# gpx1 – Glutathione peroxidase-like peroxiredoxin gpx1, Schizosaccharomyces pombe

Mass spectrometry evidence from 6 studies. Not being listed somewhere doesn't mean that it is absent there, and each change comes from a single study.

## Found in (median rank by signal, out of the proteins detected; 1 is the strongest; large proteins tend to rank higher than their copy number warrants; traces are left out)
cultured cells: #540 of 1800 (4 studies, 370 to 760)

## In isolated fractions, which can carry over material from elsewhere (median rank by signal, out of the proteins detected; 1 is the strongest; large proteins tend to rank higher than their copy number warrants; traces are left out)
cultured cells, culture medium: #240 of 2800 (1 study)

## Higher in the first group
phosphate-free medium for 4 h vs before starvation [Schizosaccharomyces pombe whole-cell lysates]: 2.3-fold
phosphate-free medium for 8 h vs before starvation [Schizosaccharomyces pombe whole-cell lysates]: 3.6-fold
phosphate-free medium for 12 h vs before starvation [Schizosaccharomyces pombe whole-cell lysates]: 4-fold
phosphate-free medium for 24 h vs before starvation [Schizosaccharomyces pombe whole-cell lysates]: 4.1-fold
phosphate starvation for 12 h vs phosphate-replete medium [culture medium of Schizosaccharomyces pombe cells grown in defined synthetic medium for 12 h]: 2.7-fold (n=3)